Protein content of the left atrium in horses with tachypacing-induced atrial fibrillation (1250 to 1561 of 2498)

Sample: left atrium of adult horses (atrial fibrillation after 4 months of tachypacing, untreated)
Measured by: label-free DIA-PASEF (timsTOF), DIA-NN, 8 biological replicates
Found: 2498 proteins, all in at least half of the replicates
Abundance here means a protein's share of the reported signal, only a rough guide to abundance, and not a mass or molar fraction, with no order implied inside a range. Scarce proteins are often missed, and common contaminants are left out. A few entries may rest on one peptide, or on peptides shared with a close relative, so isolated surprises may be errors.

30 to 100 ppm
AASDHPPT
ABHD16A
ABLIM1
ACADSB
ACTN1
ADA
ADD1
ADD3
ALDH16A1
ALDH18A1
ALYREF
AMDHD2
AMT
ANK3
AOC3
AP2A1
APOE
ARHGEF11
ARPC5
ARPIN
ART4
ASS1
ATAD3A
ATG7
BANK1
BCAP31
BCKDHA
BCKDHB
BLMH
BLOC1S3
BSG
BZW2
C9
CA4
CAP1
CAP2
CAPZB
CARS1
CARS2
CBR4
CCDC51
CCT3
CD109
CD34
CD36
CDKN2C
CFAP43
CHCHD7
CHMP1A
CHMP3
CLIC1
CLIC5
CMC1
CMTR1
CMYA5
COL12A1
COL3A1
COPA
COPS2
COQ5
CORO1C
CPVL
CSNK2A1
CTBP1
CTPS2
CTSS
CUL3
CUL4A
CUL5
CXADR
CYB5B
D2HGDH
DDX6
DMD
DNAJA2
DNM1L
DOHH
DSP
DUT
DYNC1LI1
DYNC1LI2
EDF1
EEA1
EIF3B
EIF3D
EML1
ENTPD1
EPM2AIP1
EQMCE1
ETF1
FARSB
FGGY
FHIT
FIS1
FKBP4
FTL
FXN
G3BP1
GAA
GALK1
GATC
GBA3
GMFB
GMPPA
GMPR
GMPR2
GNAI3
GNB2
GPT2
GSTA1
GUSB
H6PD
HDGF
HMBS
HNRNPC
HNRNPH2
HOOK3
HTRA2
IGFALS
IGFBP7
IGHE
IL1RAP
ITGA5
ITGA6
ITIH5
JPT2
KARS1
KCTD12
KERA
KIF5C
KRT18
KTN1
KYAT3
LAMP1
LARS2
LETM1
LMNB2
LOC100034005
LOC100061656
LOC100067589
Purine nucleoside phosphorylase (LOC100072592)
LRRC20
MAP1B
MAPK3
MAT2B
MATR3
MBLAC1
MCAT
MCRIP1
MCTS1
METAP1D
MIPEP
MOCS1
MRPL17
MRPL23
MRPL27
MRPS23
MRPS26
MRPS27
MT-ND2
MTRF1L
MTX2
MYH14
MYLK
MYO1C
MYOT
MYOZ2
NAA50
NAE1
NAGK
NAPG
NAPRT
NDUFAF3
NENF
NHERF2
NIBAN1
NIT1
NLRX1
NME2
NMNAT3
NPPB
NRAP
NT5DC3
NUBP1
NUDC
NUDT14
NUDT21
NUDT3
OAT
PABPC1
PACSIN2
PAM
PCOLCE
PDE4DIP
PDGFRB
PDIA6
PDLIM3
PGFS
PGM2L1
PHKG2
PIR
PLCG1
PLGRKT
PNPO
POFUT1
PPID
PPIL3
PPME1
PPP1CB
PPP1R11
PPP1R12C
PPP2CA
PPP6C
PPT1
PRKAA2
PRKCA
PROS1
PRPF38B
PRPH
PSMD12
PSMD14
PSME2
PSMF1
PTGFRN
PTGIS
PTGR1
PYGL
QARS1
RAB11FIP5
RAB5C
RAB7A
RABGGTB
RAP1B
RBKS
REXO2
RNASE4
RPL18
RPL3
RPL36
RPL5
RPS13
RPS27L
RPSA
RTCA
RUNDC1
RUVBL2
S100B
SARNP
SARS1
SCLY
SCO1
SDHD
SDR39U1
SERBP1
SET
SFPQ
SGCA
SGCD
SH3BGRL3
SHMT1
SHMT2
SLC25A6
SLC38A5
SLC44A2
SLC9B2
SND1
SNRPD1
SNX12
SNX18
SORBS1
SPEG
SPON1
SSR1
SSR4
STAT1
STOM
STX4
STX7
STXBP1
SYNCRIP
TARS1
TATDN1
TESC
THOP1
TIMM8B
TLN2
TMED7
TMEM43
TMX3
TNKS1BP1
TOM1L2
TOMM20
TOMM40
TOMM70
TPMT
TPPP
TRA2B
TRAPPC3
TRIM47
TUBA8
UAP1L1
UBE2V1
UGDH
UNC45B
USP7
VARS1
VAV2
VPS26B
WDR73
XPO7
YAP1
YARS1